== BT_4503 MaoC-like domain-containing protein in Bacteroides thetaiotaomicron ==

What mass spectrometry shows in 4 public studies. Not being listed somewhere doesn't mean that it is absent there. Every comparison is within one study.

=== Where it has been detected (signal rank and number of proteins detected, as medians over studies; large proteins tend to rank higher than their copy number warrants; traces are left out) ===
• cultured cells (Bacteroides thetaiotaomicron with Agathobacter rectalis)  rank 220 of 2000 (1 study)
• cultured cells  rank 270 of 1900 (4 studies, 160 to 530)

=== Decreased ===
• whole cells of Bacteroides thetaiotaomicron VPI-5482 | BT1221 (G6PDH) deletion vs wild type | 1.6-fold (n=6)
• whole cells of Bacteroides thetaiotaomicron VPI-5482 | rokA (glucokinase) deletion vs wild type | 2.2-fold (n=5)
• whole cells of Bacteroides thetaiotaomicron VPI-5482 | rokA deletion in ppGpp0 background vs ppGpp0 alone | 1.9-fold (n=6)